## Danio rerio Cancer susceptibility candidate 4 (casc4)

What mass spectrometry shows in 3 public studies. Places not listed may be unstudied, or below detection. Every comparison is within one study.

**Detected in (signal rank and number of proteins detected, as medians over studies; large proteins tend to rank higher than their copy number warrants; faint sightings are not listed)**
- larval trunk: #2600 of 5700 (1 study)
- embryo: #3300 of 7700 (1 study)
- ventricle: #3400 of 5000 (1 study)
- atrium: #3500 of 5300 (1 study)